Title: PA14_19410, Polyphosphate kinase-2-related domain-containing protein in Pseudomonas aeruginosa

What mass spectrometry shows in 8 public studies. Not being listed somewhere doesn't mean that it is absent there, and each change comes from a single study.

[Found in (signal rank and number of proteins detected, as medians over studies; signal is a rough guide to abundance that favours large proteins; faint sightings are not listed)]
cultured cells [no. 520 of 2600 (6 studies, 390 to 1400)]
pellicle biofilm [no. 860 of 1800 (1 study)]

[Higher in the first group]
6 h vs 1 h of growth, in Pseudomonas aeruginosa PA14 liquid cultures: 1.9-fold (n=4)
10 h vs 1 h of growth, in Pseudomonas aeruginosa PA14 liquid cultures: 1.9-fold (n=4)

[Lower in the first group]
nutrient-replete growth vs 48 h nitrogen starvation, in Pseudomonas aeruginosa UCBPP-PA14 cells in MOPS minimal medium: 2.8-fold (n=4)
3 h vs 1 h of growth, in Pseudomonas aeruginosa PA14 liquid cultures: 1.7-fold (n=4)